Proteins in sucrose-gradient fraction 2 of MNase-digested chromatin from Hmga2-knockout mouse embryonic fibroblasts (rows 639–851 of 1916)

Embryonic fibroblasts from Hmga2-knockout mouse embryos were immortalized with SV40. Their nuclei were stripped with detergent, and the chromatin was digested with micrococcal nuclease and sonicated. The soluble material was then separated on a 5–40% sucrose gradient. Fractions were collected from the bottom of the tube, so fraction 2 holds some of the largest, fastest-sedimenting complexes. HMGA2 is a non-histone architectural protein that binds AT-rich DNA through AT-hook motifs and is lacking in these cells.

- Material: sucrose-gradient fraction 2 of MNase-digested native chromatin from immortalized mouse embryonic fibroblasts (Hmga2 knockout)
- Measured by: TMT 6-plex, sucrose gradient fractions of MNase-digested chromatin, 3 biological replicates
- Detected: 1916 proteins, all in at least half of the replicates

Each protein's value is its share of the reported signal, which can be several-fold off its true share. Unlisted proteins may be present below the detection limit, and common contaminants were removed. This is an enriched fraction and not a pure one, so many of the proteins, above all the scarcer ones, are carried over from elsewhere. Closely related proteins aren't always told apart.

| symbol | accession | protein | amount (%) | known location |
| --- | --- | --- | --- | --- |
| Polr2j | O08740 | DNA-directed RNA polymerase II subunit RPB11 | 0.028 | nucleus |
| Rab6a/Rab6b | P35279 | Ras-related protein Rab-6A | 0.028 | Golgi and cytoplasmic vesicle |
| Rps24 | P62849 | Small ribosomal subunit protein eS24 | 0.028 | cytoplasm and nucleus |
| Atp5pb | Q9CQQ7 | ATP synthase peripheral stalk subunit b, mitochondrial | 0.028 | mitochondrion |
| Polr1g | Q76KJ5 | DNA-directed RNA polymerase I subunit RPA34 | 0.028 | nucleus and nucleolus |
| Pkm | P52480 | Pyruvate kinase PKM | 0.028 | cytoplasm and nucleus |
| Manf | Q9CXI5 | Mesencephalic astrocyte-derived neurotrophic factor | 0.028 | secreted and endoplasmic reticulum |
| Cdc40 | Q9DC48 | Pre-mRNA-processing factor 17 | 0.028 | nucleus |
| Lyar | Q08288 | Cell growth-regulating nucleolar protein | 0.028 | nucleus and nucleolus |
| Ddx39b | Q9Z1N5 | Spliceosome RNA helicase Ddx39b | 0.027 | nucleus and cytoplasm |
| Pabpn1 | Q8CCS6 | Polyadenylate-binding protein 2 | 0.027 | cytoplasm and nucleus |
| Myl12b | Q3THE2 | Myosin regulatory light chain 12B | 0.027 |  |
| Ncapd3 | Q6ZQK0 | Condensin-2 complex subunit D3 | 0.027 | nucleus |
| Psmd13 | Q9WVJ2 | 26S proteasome non-ATPase regulatory subunit 13 | 0.027 |  |
| Anapc5 | Q8BTZ4 | Anaphase-promoting complex subunit 5 | 0.027 | nucleus and cytoplasm |
| Col12a1 | Q60847 | Collagen alpha-1(XII) chain | 0.027 | secreted and extracellular space |
| Actr2 | P61161 | Actin-related protein 2 | 0.027 | cytoplasm and cytoskeleton |
| Nudt21 | Q9CQF3 | Cleavage and polyadenylation specificity factor subunit 5 | 0.027 | nucleus and cytoplasm |
| Tmed9 | Q99KF1 | Transmembrane emp24 domain-containing protein 9 | 0.027 | endoplasmic reticulum and Golgi |
| Gtf3c3 | Q3TMP1 | General transcription factor IIIC, polypeptide 3 | 0.027 |  |
| Rbfox2/Rbfox1 | Q8BP71 | RNA binding protein fox-1 homolog 2 | 0.026 | nucleus and cytoplasm |
| Pak1ip1 | Q9DCE5 | p21-activated protein kinase-interacting protein 1 | 0.026 | nucleus and nucleolus |
| Nsmce2 | Q91VT1 | E3 SUMO-protein ligase NSE2 | 0.026 | nucleus and chromosome |
| Cyp51a1 | Q8K0C4 | Lanosterol 14-alpha demethylase | 0.026 | endoplasmic reticulum and microsome membrane |
| Hmgb2 | P30681 | High mobility group protein B2 | 0.026 | nucleus and chromosome |
| env | A0A345IT93 | Envelope polyprotein | 0.026 |  |
| Hadhb | Q99JY0 | Trifunctional enzyme subunit beta, mitochondrial | 0.026 | mitochondrion and endoplasmic reticulum |
| Slc25a24 | Q8BMD8 | Mitochondrial adenyl nucleotide antiporter SLC25A24 | 0.026 | mitochondrion |
| Uqcrc1 | Q9CZ13 | Cytochrome b-c1 complex subunit 1, mitochondrial | 0.026 | mitochondrion |
| Nktr | P30415 | NK-tumor recognition protein | 0.026 | cell membrane |
| Pdhb | Q9D051 | Pyruvate dehydrogenase E1 component subunit beta, mitochondrial | 0.026 | mitochondrion |
| Rbbp5 | Q8BX09 | Retinoblastoma-binding protein 5 | 0.026 | nucleus |
| Acat1 | Q8QZT1 | Acetyl-CoA acetyltransferase, mitochondrial | 0.026 | mitochondrion |
| Nsmce3 | Q9CPR8 | Non-structural maintenance of chromosomes element 3 homolog | 0.026 | cytoplasm and nucleus |
| Ddx18 | Q8K363 | ATP-dependent RNA helicase DDX18 | 0.026 | nucleus and nucleolus |
| Dnmt3a | O88508 | DNA (cytosine-5)-methyltransferase 3A | 0.025 | nucleus and chromosome |
| Dek | Q7TNV0 | Protein DEK | 0.025 | nucleus |
| Rpn2 | Q9DBG6 | Dolichyl-diphosphooligosaccharide--protein glycosyltransferase subunit 2 | 0.025 | endoplasmic reticulum |
| Mfge8 | P21956 | Lactadherin | 0.025 | membrane and secreted |
| Nepro | Q8R2U2 | Nucleolus and neural progenitor protein | 0.025 | nucleus and nucleolus |
| Golgb1 | E9QAH1 | Golgin B1 | 0.025 |  |
| Pdia6 | Q922R8 | Protein disulfide-isomerase A6 | 0.025 | endoplasmic reticulum and cell membrane |
| Dnaja2 | Q9QYJ0 | DnaJ homolog subfamily A member 2 | 0.025 | membrane |
| Cxxc1 | Q9CWW7 | CXXC-type zinc finger protein 1 | 0.025 | nucleus |
| Psmb2 | Q9R1P3 | Proteasome subunit beta type-2 | 0.025 | cytoplasm and nucleus |
| Ppie | Q9QZH3 | Peptidyl-prolyl cis-trans isomerase E | 0.025 | nucleus |
| Hspe1 | Q64433 | 10 kDa heat shock protein, mitochondrial | 0.025 | mitochondrion |
| Arpc2 | Q9CVB6 | Actin-related protein 2/3 complex subunit 2 | 0.025 | cytoplasm and cytoskeleton |
| Prdx1 | P35700 | Peroxiredoxin-1 | 0.025 | cytoplasm |
| Gsn | P13020 | Gelsolin | 0.025 | cytoplasm and cytoskeleton |
| Aldh18a1 | Q9Z110 | Delta-1-pyrroline-5-carboxylate synthase | 0.025 | mitochondrion |
| Gid8 | Q9D7M1 | Glucose-induced degradation protein 8 homolog | 0.025 | cytoplasm and nucleus |
| Atp1b3 | P97370 | Sodium/potassium-transporting ATPase subunit beta-3 | 0.024 | apical cell membrane and basolateral cell membrane |
| Actr1b | Q8R5C5 | Beta-centractin | 0.024 | cytoplasm and cytoskeleton |
| Phb2 | O35129 | Prohibitin-2 | 0.024 | mitochondrion and cytoplasm |
| Srsf6 | Q3TWW8 | Serine/arginine-rich splicing factor 6 | 0.024 | nucleus |
| Rps20 | P60867 | Small ribosomal subunit protein uS10 | 0.024 | cytoplasm |
| Pdlim7 | Q3TJD7 | PDZ and LIM domain protein 7 | 0.024 | cytoplasm and cytoskeleton |
| Ehd2 | Q8BH64 | EH domain-containing protein 2 | 0.024 | cell membrane and membrane |
| Exosc7 | Q9D0M0 | Exosome complex exonuclease RRP42 | 0.024 | nucleus and nucleolus |
| Nop9 | Q8BMC4 | Nucleolar protein 9 | 0.024 |  |
| Gtf3c2 | Q8BL74 | General transcription factor 3C polypeptide 2 | 0.024 | nucleus |
| Rpl37a | P61514 | Large ribosomal subunit protein eL43 | 0.024 | cytoplasm |
| Itgav | P43406 | Integrin alpha-V | 0.024 | cell membrane and cell junction |
| Calr | P14211 | Calreticulin | 0.024 | endoplasmic reticulum and cytoplasm |
| Cdc73 | Q8JZM7 | Parafibromin | 0.024 | nucleus |
| Utp20 | Q5XG71 | Small subunit processome component 20 homolog | 0.024 | nucleus and nucleolus |
| Rpl29 | P47915 | Large ribosomal subunit protein eL29 | 0.024 | cytoplasm |
| Zc3h13 | E9Q784 | Zinc finger CCCH domain-containing protein 13 | 0.024 | nucleus and nucleoplasm |
| Mapre1 | Q61166 | Microtubule-associated protein RP/EB family member 1 | 0.024 | cytoplasm and cytoskeleton |
| Zfp384 | E9QAR6 | Zinc finger protein 384 | 0.024 |  |
| Tufm | Q8BFR5 | Elongation factor Tu, mitochondrial | 0.024 | mitochondrion |
| Ddost | O54734 | Dolichyl-diphosphooligosaccharide--protein glycosyltransferase 48 kDa subunit | 0.024 | endoplasmic reticulum |
| Eif3a | P23116 | Eukaryotic translation initiation factor 3 subunit A | 0.024 | cytoplasm and cytoskeleton |
| Tfip11 | Q9ERA6 | Tuftelin-interacting protein 11 | 0.024 | cytoplasm and nucleus |
| Cul1 | Q9WTX6 | Cullin-1 | 0.024 |  |
| Hexa | P29416 | Beta-hexosaminidase subunit alpha | 0.023 | lysosome |
| Rpl14 | Q9CR57 | Large ribosomal subunit protein eL14 | 0.023 | cytoplasm |
| Gcn1 | E9PVA8 | Stalled ribosome sensor GCN1 | 0.023 | cytoplasm |
| Lman2 | Q9DBH5 | Vesicular integral-membrane protein VIP36 | 0.023 | Golgi |
| Rpl13a | P19253 | Large ribosomal subunit protein uL13 | 0.023 | cytoplasm |
| Gnb2 | P62880 | Guanine nucleotide-binding protein G(I)/G(S)/G(T) subunit beta-2 | 0.023 | cytoplasm and perinuclear region |
| Ddx10 | Q80Y44 | Probable ATP-dependent RNA helicase DDX10 | 0.023 | cytoplasm and nucleus |
| Fbxo38 | Q8BMI0 | F-box only protein 38 | 0.023 | cytoplasm and cytosol |
| Itga3 | Q62470 | Integrin alpha-3 | 0.023 | cell membrane and cell projection |
| Rpl35a | O55142 | Large ribosomal subunit protein eL33 | 0.023 | cytoplasm |
| Rbmx | Q9WV02 | RNA-binding motif protein, X chromosome | 0.023 | nucleus |
| S100a10 | P08207 | Protein S100-A10 | 0.023 |  |
| Prc1 | Q99K43 | Protein regulator of cytokinesis 1 | 0.023 | nucleus and cytoplasm |
| Anxa4 | P97429 | Annexin A4 | 0.023 | zymogen granule membrane |
| Myo1c | Q9WTI7 | Unconventional myosin-Ic | 0.023 | cytoplasm and nucleus |
| Etfa | Q99LC5 | Electron transfer flavoprotein subunit alpha, mitochondrial | 0.023 | mitochondrion |
| Lig1 | P37913 | DNA ligase 1 | 0.023 | nucleus |
| Fmr1 | P35922 | Fragile X messenger ribonucleoprotein 1 | 0.023 | cytoplasm and cytoplasmic ribonucleoprotein granule |
| Anxa7 | Q07076 | Annexin A7 | 0.022 |  |
| Mcm3 | P25206 | DNA replication licensing factor MCM3 | 0.022 | nucleus and chromosome |
| Mphosph6 | Q9D1Q1 | M-phase phosphoprotein 6 | 0.022 | nucleus and nucleolus |
| Capzb | P47757 | F-actin-capping protein subunit beta | 0.022 | cytoplasm and cytoskeleton |
| Atl3 | Q91YH5 | Atlastin-3 | 0.022 | endoplasmic reticulum |
| Tmed7 | E9Q7G1 | Transmembrane emp24 domain-containing protein 7 | 0.022 |  |
| Lgals1 | P16045 | Galectin-1 | 0.022 | secreted and extracellular space |
| Exosc9 | Q9JHI7 | Exosome complex component RRP45 | 0.022 | cytoplasm and nucleus |
| Polr3b | P59470 | DNA-directed RNA polymerase III subunit RPC2 | 0.022 | nucleus and cytoplasm |
| Polr1c | P52432 | DNA-directed RNA polymerases I and III subunit RPAC1 | 0.022 | nucleus and cytoplasm |
| Cops4 | O88544 | COP9 signalosome complex subunit 4 | 0.022 | cytoplasm and nucleus |
| Hmga1 | P17095 | High mobility group protein HMG-I/HMG-Y | 0.022 | nucleus and chromosome |
| Dynll1 | P63168 | Dynein light chain 1, cytoplasmic | 0.022 | cytoplasm and cytoskeleton |
| Lmnb1 | P14733 | Lamin-B1 | 0.022 | nucleus |
| Sarnp | Q9D1J3 | SAP domain-containing ribonucleoprotein | 0.022 | nucleus |
| Taf4 | A0A2I3BPN6 | TATA-box binding protein associated factor 4 | 0.022 |  |
| Polr2h | Q923G2 | DNA-directed RNA polymerases I, II, and III subunit RPABC3 | 0.022 | nucleus and nucleolus |
| Eif5a | P63242 | Eukaryotic translation initiation factor 5A-1 | 0.022 | cytoplasm and nucleus |
| Cdh2 | P15116 | Cadherin-2 | 0.022 | cell membrane and sarcolemma |
| Actr6 | Q9D864 | Actin-related protein 6 | 0.021 | cytoplasm and cytoskeleton |
| Cpsf4 | Q8BQZ5 | Cleavage and polyadenylation specificity factor subunit 4 | 0.021 | nucleus |
| Wdr18 | Q4VBE8 | WD repeat-containing protein 18 | 0.021 | nucleus and nucleolus |
| Zfhx3 | Q61329 | Zinc finger homeobox protein 3 | 0.021 | nucleus and cytoplasm |
| Csde1 | Q91W50 | Cold shock domain-containing protein E1 | 0.021 | cytoplasm and stress granule |
| Rps26 | P62855 | Small ribosomal subunit protein eS26 | 0.021 | cytoplasm and cytosol |
| Pdia5 | Q921X9 | Protein disulfide-isomerase A5 | 0.021 | endoplasmic reticulum |
| Taf1 | Q80UV9 | Transcription initiation factor TFIID subunit 1 | 0.021 | nucleus |
| Bacc1 | Q9DCT6 | BPTF-associated chromatin complex component 1 | 0.021 | nucleus |
| Crnkl1 | P63154 | Crooked neck-like protein 1 | 0.021 | nucleus |
| Polr1e | Q8K202 | DNA-directed RNA polymerase I subunit RPA49 | 0.021 | nucleus and nucleolus |
| Arl6ip5 | Q8R5J9 | PRA1 family protein 3 | 0.021 | endoplasmic reticulum and cell membrane |
| Pspc1 | Q8R326 | Paraspeckle component 1 | 0.021 | nucleus and nucleolus |
| Csrp1 | P97315 | Cysteine and glycine-rich protein 1 | 0.021 | nucleus |
| Sap30 | O88574 | Histone deacetylase complex subunit SAP30 | 0.021 | nucleus |
| Cbx1 | P83917 | Chromobox protein homolog 1 | 0.02 | nucleus |
| Taf9/Taf9b | Q8VI33 | Transcription initiation factor TFIID subunit 9 | 0.02 | nucleus |
| Sdha | Q8K2B3 | Succinate dehydrogenase [ubiquinone] flavoprotein subunit, mitochondrial | 0.02 | mitochondrion |
| Cmas | Q99KK2 | N-acylneuraminate cytidylyltransferase | 0.02 | nucleus |
| Ap2a1 | P17426 | AP-2 complex subunit alpha-1 | 0.02 | cell membrane and membrane |
| Ehmt1 | Q5DW34 | Histone-lysine N-methyltransferase EHMT1 | 0.02 | nucleus and chromosome |
| Samhd1 | Q60710 | Deoxynucleoside triphosphate triphosphohydrolase SAMHD1 | 0.02 | nucleus and chromosome |
| Dynlt1 | P51807 | Dynein light chain Tctex-type 1 | 0.02 | Golgi and cytoplasm |
| Aifm1 | Q9Z0X1 | Apoptosis-inducing factor 1, mitochondrial | 0.02 | mitochondrion and cytoplasm |
| Sf1 | Q64213 | Splicing factor 1 | 0.02 | nucleus |
| Rab1b | Q9D1G1 | Ras-related protein Rab-1B | 0.02 | cytoplasm and membrane |
| Eps8 | Q08509 | Epidermal growth factor receptor kinase substrate 8 | 0.02 | cytoplasm and cell cortex |
| Wdr3 | Q8BHB4 | WD repeat-containing protein 3 | 0.02 | nucleus and nucleolus |
| Hpf1 | Q8CFE2 | Histone PARylation factor 1 | 0.02 | chromosome and nucleus |
| Bgn | P28653 | Biglycan | 0.02 | secreted and extracellular space |
| Snx9 | Q91VH2 | Sorting nexin-9 | 0.02 | cytoplasmic vesicle membrane and cell membrane |
| Galnt2 | Q6PB93 | Polypeptide N-acetylgalactosaminyltransferase 2 | 0.02 | Golgi and secreted |
| Naca | P70670 | Nascent polypeptide-associated complex subunit alpha, muscle-specific form | 0.02 | cytoplasm and nucleus |
| Xab2 | Q9DCD2 | Pre-mRNA-splicing factor SYF1 | 0.02 | nucleus |
| Mmp14 | P53690 | Matrix metalloproteinase-14 | 0.02 | cell membrane and melanosome |
| Lamp1 | P11438 | Lysosome-associated membrane glycoprotein 1 | 0.019 | lysosome and endosome membrane |
| Ehmt2 | Q9Z148 | Histone-lysine N-methyltransferase EHMT2 | 0.019 | nucleus and chromosome |
| Med24 | Q99K74 | Mediator of RNA polymerase II transcription subunit 24 | 0.019 | nucleus |
| Ppig | A2AR02 | Peptidyl-prolyl cis-trans isomerase G | 0.019 | nucleus |
| Vapb | Q9QY76 | Vesicle-associated membrane protein-associated protein B | 0.019 | endoplasmic reticulum |
| Hspa1a/Hspa1b | Q61696 | Heat shock 70 kDa protein 1A | 0.019 | cytoplasm and nucleus |
| Znf148 | Q61624 | Zinc finger protein 148 | 0.019 | nucleus |
| Arpc5 | Q9CPW4 | Actin-related protein 2/3 complex subunit 5 | 0.019 | cytoplasm and cytoskeleton |
| Mtx2 | O88441 | Metaxin-2 | 0.019 | mitochondrion |
| Rac1/Rac2/Rac3 | P63001 | Ras-related C3 botulinum toxin substrate 1 | 0.019 | cell membrane and melanosome |
| Ppwd1 | Q8CEC6 | Peptidylprolyl isomerase domain and WD repeat-containing protein 1 | 0.019 | nucleus |
| Rab18 | P35293 | Ras-related protein Rab-18 | 0.019 | endoplasmic reticulum and Golgi |
| Actn4 | P57780 | Alpha-actinin-4 | 0.019 | nucleus and cytoplasm |
| Ddx6 | P54823 | Probable ATP-dependent RNA helicase DDX6 | 0.019 | cytoplasm and p-body |
| Rab11b | P46638 | Ras-related protein Rab-11B | 0.019 | recycling endosome membrane and cytoplasmic vesicle |
| Pes1 | Q9EQ61 | Pescadillo homolog | 0.019 | nucleus and nucleolus |
| Ralgapb | Q8BQZ4 | Ral GTPase-activating protein subunit beta | 0.019 |  |
| Yeats4 | Q9CR11 | YEATS domain-containing protein 4 | 0.019 | nucleus |
| Rpl36 | P47964 | Large ribosomal subunit protein eL36 | 0.019 | cytoplasm and cytosol |
| Cox4i1 | P19783 | Cytochrome c oxidase subunit 4 isoform 1, mitochondrial | 0.019 | mitochondrion |
| Med1 | Q925J9 | Mediator of RNA polymerase II transcription subunit 1 | 0.019 | nucleus |
| Morc2a | Q69ZX6 | ATPase MORC2A | 0.019 | nucleus and cytoplasm |
| Nop10 | Q9CQS2 | H/ACA ribonucleoprotein complex subunit 3 | 0.019 | nucleus and nucleolus |
| Zc3h18 | Q0P678 | Zinc finger CCCH domain-containing protein 18 | 0.019 | nucleus |
| Nolc1 | E9Q5C9 | Nucleolar and coiled-body phosphoprotein 1 | 0.019 | nucleus and nucleolus |
| Ndufa4 | Q62425 | Cytochrome c oxidase subunit NDUFA4 | 0.019 | mitochondrion |
| Dnttip1 | Q99LB0 | Deoxynucleotidyltransferase terminal-interacting protein 1 | 0.019 | nucleus |
| Mcm5 | P49718 | DNA replication licensing factor MCM5 | 0.019 | nucleus and chromosome |
| Apex1 | P28352 | DNA repair nuclease/redox regulator APEX1 | 0.019 | nucleus and nucleolus |
| Rpl18a | P62717 | Large ribosomal subunit protein eL20 | 0.018 | cytoplasm |
| Ints3 | Q7TPD0 | Integrator complex subunit 3 | 0.018 | nucleus and cytoplasm |
| H3-3a/H3-5 | P84244 | Histone H3.3 | 0.018 | nucleus and chromosome |
| Mfap1b/Mfap1a | C0HKD9 | Microfibrillar-associated protein 1B | 0.018 | nucleus |
| Med12 | A2AGH6 | Mediator of RNA polymerase II transcription subunit 12 | 0.018 | nucleus |
| Hnrnph3 | D3Z3N4 | Heterogeneous nuclear ribonucleoprotein H3 | 0.018 |  |
| Dnm2 | P39054 | Dynamin-2 | 0.018 | cytoplasm and cytoskeleton |
| Sgpl1 | Q8R0X7 | Sphingosine-1-phosphate lyase 1 | 0.018 | endoplasmic reticulum |
| Oxct1 | Q9D0K2 | Succinyl-CoA:3-ketoacid coenzyme A transferase 1, mitochondrial | 0.018 | mitochondrion |
| Ddx47 | Q9CWX9 | Probable ATP-dependent RNA helicase DDX47 | 0.018 | nucleus and nucleolus |
| Dnajc10 | Q9DC23 | DnaJ homolog subfamily C member 10 | 0.018 | endoplasmic reticulum |
| Dnajc13 | G3X922 | DnaJ heat shock protein family (Hsp40) member C13 | 0.018 |  |
| Mthfd1 | Q922D8 | C-1-tetrahydrofolate synthase, cytoplasmic | 0.018 | cytoplasm |
| Utp15 | Q8C7V3 | U3 small nucleolar RNA-associated protein 15 homolog | 0.018 | nucleus and nucleolus |
| Rbm14 | Q8C2Q3 | RNA-binding protein 14 | 0.018 | nucleus and nucleolus |
| Dhx8 | A2A4P0 | ATP-dependent RNA helicase DHX8 | 0.018 | nucleus |
| Atp5mg | Q9CPQ8 | ATP synthase F(0) complex subunit g, mitochondrial | 0.018 | mitochondrion |
| Dazap1 | Q9JII5 | DAZ-associated protein 1 | 0.018 | cytoplasm and nucleus |
| Pdha1 | P35486 | Pyruvate dehydrogenase E1 component subunit alpha, somatic form, mitochondrial | 0.018 | mitochondrion |
| Psmd12 | Q9D8W5 | 26S proteasome non-ATPase regulatory subunit 12 | 0.018 |  |
| Brd9 | Q3UQU0 | Bromodomain-containing protein 9 | 0.018 | nucleus |
| Psmd6 | Q99JI4 | 26S proteasome non-ATPase regulatory subunit 6 | 0.018 |  |
| Parp3 | Q3ULW8 | Protein mono-ADP-ribosyltransferase PARP3 | 0.017 | nucleus and chromosome |
| Atp2b1 | G5E829 | Plasma membrane calcium-transporting ATPase 1 | 0.017 | cell membrane and basolateral cell membrane |
| Setd1a | E9PYH6 | Histone-lysine N-methyltransferase SETD1A | 0.017 | nucleus and chromosome |
| Srrm1 | Q52KI8 | Serine/arginine repetitive matrix protein 1 | 0.017 | nucleus |
| Ctnnb1 | Q02248 | Catenin beta-1 | 0.017 | cytoplasm and nucleus |
| Rab2a/Rab2b | P53994 | Ras-related protein Rab-2A | 0.017 | endoplasmic reticulum and melanosome |
| Reep5 | Q60870 | Receptor expression-enhancing protein 5 | 0.017 | endoplasmic reticulum and sarcoplasmic reticulum membrane |
| Actr5 | Q80US4 | Actin-related protein 5 | 0.017 | nucleus |
| Atp5f1d | Q9D3D9 | ATP synthase F(1) complex subunit delta, mitochondrial | 0.017 | mitochondrion |
| Fubp3 | A2AJ72 | Far upstream element (FUSE) binding protein 3 | 0.017 |  |
| Sec22b | O08547 | Vesicle-trafficking protein SEC22b | 0.017 | endoplasmic reticulum and Golgi |
| Acaa2 | Q8BWT1 | 3-ketoacyl-CoA thiolase, mitochondrial | 0.017 | mitochondrion |
| Zbtb20 | Q8K0L9 | Zinc finger and BTB domain-containing protein 20 | 0.017 | nucleus |
| Sec63 | Q8VHE0 | Translocation protein SEC63 homolog | 0.017 | endoplasmic reticulum |